# Oryza sativa Os01g0106400, Os01g0106400 protein

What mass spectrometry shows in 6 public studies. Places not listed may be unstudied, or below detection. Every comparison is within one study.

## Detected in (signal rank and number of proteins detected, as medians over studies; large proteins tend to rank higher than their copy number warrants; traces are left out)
shoot (Oryza sativa with Rhizoctonia solani); rank 790 of 4300 (1 study)
shoot; rank 980 of 4300 (1 study)
leaf; rank 2200 of 7700 (4 studies, 580 to 3900)
seedling; rank 2400 of 4200 (1 study)
seed; rank 3800 of 6000 (1 study)

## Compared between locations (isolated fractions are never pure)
seed vs leaf — Oryza sativa — 11× lower (n=3)